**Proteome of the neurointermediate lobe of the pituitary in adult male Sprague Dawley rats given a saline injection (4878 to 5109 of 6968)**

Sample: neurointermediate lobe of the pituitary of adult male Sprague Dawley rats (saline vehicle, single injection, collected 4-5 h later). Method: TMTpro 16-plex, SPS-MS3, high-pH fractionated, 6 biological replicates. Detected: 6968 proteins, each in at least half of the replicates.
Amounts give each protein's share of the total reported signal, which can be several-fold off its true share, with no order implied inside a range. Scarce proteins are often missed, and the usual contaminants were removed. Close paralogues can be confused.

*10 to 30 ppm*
- A0A8I6A3F1, Uncharacterized protein
- A0A8I6G5W8, Uncharacterized protein
- Aar2, Protein AAR2 homolog [B1WC03]
- Aass, Alpha-aminoadipic semialdehyde synthase, mitochondrial [A2VCW9]
- Abi2, Abl-interactor 2 [A0A8I5ZVR4]
- AC109542.1, DNA-directed RNA polymerases I, II, and III subunit RPABC5 [M0RBH0]
- Actbl2, Actin, beta-like 2 [D3ZRN3]
- Acvr1, Activin receptor type-1 [P80201]
- Adck1, AarF domain-containing kinase 1 [A0A8I5Y874]
- Adgrl2, Adhesion G protein-coupled receptor L2 [A0A8I6A5I7]
- Adipoq, Adiponectin, C1Q and collagen domain-containing [A0A0G2K845]
- Ago3, Protein argonaute-3 [F1LUS2]
- Akt3, Non-specific serine/threonine protein kinase [F1M6A8]
- Anapc7, Anaphase-promoting complex subunit 7 [A0A8I6GMR3]
- Anks1a, Ankyrin repeat and sterile alpha motif domain-containing 1A [A0A8I6AJG9]
- Arhgef16, LOC687105 protein [B2GUW2]
- Asb6, Ankyrin repeat and SOCS box-containing 6 [A0A8I6ANG1]
- Atp6v0c, V-type proton ATPase 16 kDa proteolipid subunit c [P63081]
- Bbs1, Bardet-Biedl syndrome 1 [D4A4U2]
- Bbs5, Bardet-Biedl syndrome 5 [A0A8I6GGA2]
- Borcs7, BLOC-1-related complex subunit 7 [A0A8I5ZM67]
- Ccdc92, Coiled-coil domain-containing 92 [D3ZBX9]
- Cck, Cholecystokinin [P01355]
- Ccm2, CCM2 scaffold protein [B1H273]
- Cdk13, Cyclin-dependent kinase 13 [F1M1X9]
- Cdk7, Cyclin-dependent kinase 7 [F1LQC8]
- Celf4, CUGBP, Elav-like family member 4 [A0A8I5ZKE7]
- Cfap410, Cilia and flagella-associated protein 410 [Q5RKG5]
- Chrd, Chordin [A0A140TA94]
- Ciao3, Cytosolic iron-sulfur assembly component 3 [Q5BK18]
- Col14a1, Collagen type XIV alpha 1 chain [A0A8I6AK67]
- Comtd1, Catechol-O-methyltransferase domain containing 1 (Predicted), isoform CRA_a [D3ZM21]
- Coq9, Ubiquinone biosynthesis protein COQ9, mitochondrial [Q68FT1]
- Cplx1, Complexin-1 [P63041]
- Crnkl1, Crooked neck-like protein 1 [P63155]
- Custos, Protein CUSTOS [Q5I034]
- Cwc22, CWC22 spliceosome-associated protein homolog [A0A8I6GJW5]
- Cyp51a1, Lanosterol 14-alpha demethylase [Q64654]
- Daam1, Dishevelled associated activator of morphogenesis 1 (Predicted) [D4ABM3]
- Dab2, Disabled homolog 2 [F1LMP9]
- Dcc, Netrin receptor DCC [Q63155]
- Ddhd1, DDHD domain-containing 1 [A0A8I6AX45]
- Ddx3, RNA helicase [A0A0G2K9N3]
- Decr2, Peroxisomal 2,4-dienoyl-CoA reductase [(3E)-enoyl-CoA-producing] [Q9Z2M4]
- Dgkb, Diacylglycerol kinase beta [A0A8I5ZWT2]
- Dhrs11, Dehydrogenase/reductase 11 [G3V978]
- Dock4, Dedicator of cytokinesis 4 [A0A8I5ZXG8]
- Dpp8, Dipeptidylpeptidase 8 [D3ZHQ1]
- Dr1, Protein Dr1 [Q5XI68]
- Drap1, Dr1-associated corepressor [A0JPP1]
- Dtd2, D-aminoacyl-tRNA deacylase [B0K034]
- Efhd1, EF-hand domain family, member D1 [A0A8I6ASV0]
- Eng, Endoglin [M0RA19]
- ENSRNOG00000066862, C3H1-type domain-containing protein [A0A8I6AMN4]
- Ethe1, ETHE1, persulfide dioxygenase [B0BNJ4]
- Exosc2, Ribosomal RNA-processing protein 4 [D3ZBP3]
- F5, Coagulation factor V [A0A0G2K3W2]
- Fam185a, Family with sequence similarity 185, member A [A0A8I6AHV7]
- Fbln2, Fibulin 2 [A0A8I6A720]
- Fbxo38, F-box protein 38 [D3ZIK8]
- Fez2, Fasciculation and elongation protein zeta-2 [P97578]
- Fgf1, Fibroblast growth factor 1 [P61149]
- Fig4, FIG4 phosphoinositide 5-phosphatase [Q0Z843]
- Flrt3, Leucine-rich repeat transmembrane protein FLRT3 [B1H234]
- G4, Uncharacterized protein C6orf47 homolog [Q6MG51]
- Gab2, GRB2-associated-binding protein 2 [Q9EQH1]
- Gatm, Glycine amidinotransferase [A0A140TA89]
- Gdf11, Growth/differentiation factor 11 [Q9Z217]
- Gna14, G protein subunit alpha 14 [A0A8J8XRQ3]
- Golt1b, Golgi transport 1B [B0BNB0]
- Grik1, Glutamate receptor [A0A0G2K830]
- Gsdmd, Gasdermin D [A0A096MJ11]
- Gstm6, Glutathione S-transferase [B0BN47]
- Gtf2f2, General transcription factor IIF subunit 2 [Q63489]
- Gtf3c5, General transcription factor IIIC subunit 5 [A1L1K6]
- H6pd, Hexose-6-phosphate dehydrogenase (Glucose 1-dehydrogenase) (Predicted), isoform CRA_b [D4A7D7]
- Habp4, Intracellular hyaluronan-binding protein 4 [A1L1K8]
- Haus7, HAUS augmin-like complex, subunit 7 [A0A0G2JYQ1]
- Hddc3, HD domain containing 3 (Predicted), isoform CRA_b [D4A500]
- Hpf1, Histone PARylation factor 1 [A0A8I6AFC5]
- Hps5, Hermansky-Pudlak syndrome 5 protein homolog [A0A0G2JWL2]
- Iba57, Iron-sulfur cluster assembly factor IBA57 [D4ADG2]
- Igf1r, Insulin-like growth factor 1 receptor [P24062]
- Ikbkg, NF-kappa-B essential modulator [Q6TMG5]
- Ints3, Integrator complex subunit 3 [A0A8I6G926]
- Ints6, Integrator complex subunit 6 [A0A8I6AP01]
- Klhl13, Kelch-like family member 13 [A0A8I6A901]
- Ksr2, Kinase suppressor of ras 2 [A0A8I5Y9T2]
- L3hypdh, Trans-L-3-hydroxyproline dehydratase [D3ZV91]
- Lig3, DNA ligase 3 [A0A0G2JV76]
- Llgl1, Lethal(2) giant larvae protein homolog 1 [G3V6I1]
- LOC103692210, 40S ribosomal protein S12 pseudogene [A0A8I6G807]
- LOC108348114, Tetratricopeptide repeat domain 39A [M0RC03]
- LOC108348175, Quaking, KH domain-containing RNA-binding [D4A2X0]
- LOC120102832, RNA-binding protein 12B-A-like [A0A8I6ADB2]
- LOC679539, Similar to ubiquitin-conjugating enzyme E2 variant 1 [A0A8I5ZN75]
- Lpin1, Lipin 1 [A0A8I5ZPU6]
- Lrrc45, Leucine-rich repeat-containing 45 [A0A0G2K878]
- Lyst, Lysosomal-trafficking regulator [A0A8I5Y701]
- Maea, E3 ubiquitin-protein transferase MAEA [Q5RKJ1]
- Magi3, Membrane-associated guanylate kinase, WW and PDZ domain-containing protein 3 [F1M7S0]
- Map3k4, Mitogen-activated protein kinase kinase kinase 4 [A0A8I5ZUS1]
- Map3k7, Mitogen-activated protein kinase kinase kinase 7 [P0C8E4]
- Mark1, Serine/threonine-protein kinase MARK1 [O08678]
- Mbd3, Methyl-CpG-binding domain protein 3 [A0A8I6ANN7]
- Mbtps1, Membrane-bound transcription factor site-1 protease [A0A8I5XW81]
- Med12, Mediator complex subunit 12 [A0A096MKF8]
- Med22, Mediator of RNA polymerase II transcription subunit 22 [A0JPN6]
- Med23, Mediator of RNA polymerase II transcription subunit 23 [Q5EB59]
- Mettl3, Methyltransferase-like 3 [F7FFC6]
- Mllt11, Protein AF1q [Q5M971]
- Mmab, Corrinoid adenosyltransferase [M0R959]
- Mms19, MMS19 nucleotide excision repair protein [M0R6T4]
- Morf4l2, Mortality factor 4-like protein 2 [Q6QI89]
- Mrpl10, 39S ribosomal protein L10, mitochondrial [A0A8I6AAB4]
- Mrpl30, 39S ribosomal protein L30, mitochondrial [A0A8I5ZZ09]
- Mrpl45, Mitochondrial ribosomal protein L45 [D4A104]
- Mrps21, Mitochondrial ribosomal protein S21 [B2RYT0]
- Mrps25, Small ribosomal subunit protein mS25 [Q4QR80]
- Mrps34, Mitochondrial ribosomal protein S34 [D4ABM5]
- Mxra7, Matrix-remodeling-associated 7 [F1M1U0]
- Ndst1, Bifunctional heparan sulfate N-deacetylase/N-sulfotransferase 1 [Q02353]
- Nectin1, Nectin cell adhesion molecule 1 [F1LNP8]
- Nectin2, Nectin cell adhesion molecule 2 [A0A8I6A2S9]
- Nek6, Serine/threonine-protein kinase Nek6 [P59895]
- Nfxl1, Nuclear transcription factor, X-box-binding-like 1 [A0A0G2KAF4]
- Nif3l1, NIF3-like protein 1 [Q4V7D6]
- Nol6, Nucleolar protein 6 [A0A096MKG2]
- Nop2, NOP2 nucleolar protein [D4ACW1]
- Nsrp1, Nuclear speckle-splicing regulatory protein 1 [A0A8I6ABK3]
- Nt5c, 5', 3'-nucleotidase, cytosolic [D3ZWR1]
- Ntn1, Netrin-1 [Q924Z9]
- Ntng1, Netrin G1 [A0A8I5YBS1]
- Nudt16, Nudix (Nucleoside diphosphate linked moiety X)-type motif 16 (Predicted), isoform CRA_a [G3V7P6]
- Olfml3, Olfactomedin-like protein 3 [B0BNI5]
- Ophn1, Oligophrenin-1 [P0CAX5]
- Otud6b, Ubiquitinyl hydrolase 1 [D3ZGY2]
- Pacsin3, Protein kinase C and casein kinase substrate in neurons 3 [A0A0G2JXX4]
- Pag1, Phosphoprotein-associated with glycosphingolipid-enriched microdomains 1 [A0A8I6A7U7]
- Pak4, Non-specific serine/threonine protein kinase [B5DF62]
- Pald1, Phosphatase domain-containing, paladin 1 [D3ZCT5]
- Pax7, Paired box 7 [D3ZRA8]
- Pcbp3, Poly(rC)-binding protein 3 [A0A8I5ZWT0]
- Pdxk, Pyridoxal kinase [O35331]
- Phf2, PHD finger protein 2 [A0A8I6ATG4]
- Plce1, 1-phosphatidylinositol 4,5-bisphosphate phosphodiesterase epsilon-1 [Q99P84]
- Plpp1, Phospholipid phosphatase 1 [O08564]
- Polr2i, DNA-directed RNA polymerase subunit [D4A531]
- Polr2m, DNA-directed RNA polymerase II subunit GRINL1A [Q91XQ4]
- Ppbp, CXC chemokine RTCK1 [Q99ME0]
- Ppfibp2, PPFIA-binding protein 2 [A0A8I6ALR5]
- Ppp1r11, E3 ubiquitin-protein ligase PPP1R11 [Q6MFY6]
- Ppp1r12b, Protein phosphatase 1, regulatory subunit 12B [A0A8I6A6B6]
- Ppp1r18, Protein phosphatase 1, regulatory subunit 18 [G3V629]
- Ppp2r5b, Serine/threonine-protein phosphatase 2A 56 kDa regulatory subunit beta isoform [Q80W83]
- Pqbp1, Polyglutamine-binding protein 1 [Q6PCT5]
- Prkn, RBR-type E3 ubiquitin transferase [A0A0G2K740]
- Prmt8, Protein arginine methyltransferase 8 [F1LWG2]
- Psph, Phosphoserine phosphatase [Q5M819]
- Ptcd2, Pentatricopeptide repeat-containing protein 2, mitochondrial [D4A9I4]
- Pter, N-acetyltaurine hydrolase [Q63530]
- Ptpmt1, Phosphatidylglycerophosphatase and protein-tyrosine phosphatase 1 [P0C089]
- Ptpn13, Protein tyrosine phosphatase, non-receptor type 13 [A0A0G2K1K1]
- Ptprc, Receptor-type tyrosine-protein phosphatase C [P04157]
- Rab11a, Ras-related protein Rab-11A [P62494]
- Rab28, Ras-related protein Rab-28 [P51158]
- Rabif, Guanine nucleotide exchange factor MSS4 [Q08326]
- Rap2b, Ras-related protein Rap-2b [P61227]
- Rcor1, REST corepressor 1 [M0R3J8]
- Reln, Reelin [P58751]
- RGD1305110, Similar to KIAA1841 protein [A0A0G2K9M0]
- RGD1560212, Similar to DNA segment, Chr 18, Wayne State University 98, expressed [A0A0G2K7P4]
- RGD1564243, Zinc finger CCCH domain-containing protein 15 [D4AA59]
- Ric8b, Synembryn-B [A0A8I5Y0A0]
- Rmnd1, Required for meiotic nuclear division 1 homolog [E9PU34]
- Rsph4a, Radial spoke head component 4A [D4A8S8]
- Rtp4, Receptor (chemosensory) transporter protein 4 [D4A238]
- Scn9a, Sodium channel protein type 9 subunit alpha [O08562]
- Sdcbp, Syntenin-1 [Q9JI92]
- Sestd1, SEC14 and spectrin domain-containing 1 [B5DFL9]
- Sgcd, Sarcoglycan, delta [F1LYS7]
- Sh3bgrl2, SH3 domain-binding glutamic acid-rich-like protein [A0A0G2K8I0]
- Slc1a4, Amino acid transporter [Q76GL9]
- Slc35f6, Solute carrier family 35 member F6 [Q5RKH7]
- Snrnp27, U4/U6.U5 small nuclear ribonucleoprotein 27 kDa protein [D3ZR17]
- Snx14, Sorting nexin 14 [D3ZLX0]
- Soga1, Suppressor of glucose, autophagy-associated 1 [A0A0G2KA88]
- Sp2, Sp2 protein [B5DEH3]
- Spns1, Protein spinster homolog 1 [A0A8I6ADI2]
- Sptlc2, Serine palmitoyltransferase 2 [Q3B7D2]
- Sra1, Steroid receptor RNA activator 1 [Q6QGW5]
- Stk11ip, Serine/threonine-protein kinase 11-interacting protein [A0A0G2K9H2]
- Suds3, SDS3 homolog, SIN3A corepressor complex component [A0A8I6AIA9]
- Surf6, Surfeit 6 [F7F149]
- Sv2c, Synaptic vesicle glycoprotein 2C [Q9Z2I6]
- Syngr3, Synaptogyrin 3 [A0A8I6AUM8]
- Tbc1d17, TBC1 domain family, member 17 [F7F3L4]
- Tbc1d5, TBC1 domain family, member 5 [A0A8I6AMF2]
- Tbc1d7, TBC1 domain family, member 7 [A0A8I5ZX17]
- Tgfb1i1, Transforming growth factor beta-1-induced transcript 1 protein [A0A8I5ZVH3]
- Thbs3, Thrombospondin 3 [A0A0G2JZH3]
- Timm22, Mitochondrial import inner membrane translocase subunit Tim22 [Q9JKW1]
- Tmem106b, Transmembrane protein 106B [Q6AYA5]
- Tmem120a, Transmembrane protein 120A [Q5HZE2]
- Tmem168, Transmembrane protein 168 [Q5PQM0]
- Tmem178b, Transmembrane protein 178B [A0A8I6A4J4]
- Tmem181, Transmembrane protein 181 [A0A8I6AUF9]
- Tmem205, Transmembrane protein 205 [D3ZJZ0]
- Tmem209, Transmembrane protein 209 [A0A0G2K6U3]
- Top3b, DNA topoisomerase [D4A9Z2]
- Trappc2l, Trafficking protein particle complex subunit 2-like protein [B2RYU6]
- Tspan31, Tetraspanin-31 [Q5U1V9]
- Ttc5, Tetratricopeptide repeat protein 5 [A0A8I6GIP6]
- Ttc8, Tetratricopeptide repeat domain 8 [B1WBT5]
- Tubal3, Tubulin alpha chain [F1LUM5]
- Txnl4a, Thioredoxin-like protein [D3ZSW5]
- Ube2h, Ubiquitin-conjugating enzyme E2H [M0R4P9]
- Ugdh, UDP-glucose 6-dehydrogenase [O70199]
- Usp6nl, USP6 N-terminal like (Predicted), isoform CRA_a [D3ZL57]
- Vrk1, VRK serine/threonine kinase 1 [A0A8I6AIR3]
- Wdr12, Ribosome biogenesis protein WDR12 [P61480]
- Wdr13, Uncharacterized protein [G3V6Q3]
- Wdr45b, WD repeat domain 45B [Q2MCP5]
- Wif1, Wnt inhibitory factor 1 [Q6IN38]
- Xpc, XPC complex subunit, DNA damage recognition and repair factor [D4A3D8]
- Yars2, Tyrosine--tRNA ligase, mitochondrial [Q5I0L3]
- Yrdc, Threonylcarbamoyl-AMP synthase [Q499R4]
- Ythdf1, YTH N(6)-methyladenosine RNA-binding protein 1 [A0A8I6AL56]
- Zbtb7a, Zinc finger and BTB domain containing 7a [G3V8P6]
- Zfp280d, Similar to suppressor of hairy wing homolog 4 isoform 1 (Predicted), isoform CRA_b [A0A0G2JU78]
- Zfp598, RING-type E3 ubiquitin transferase [D3ZR64]
- Zgpat, Zinc finger CCCH-type with G patch domain-containing protein [Q5PPF5]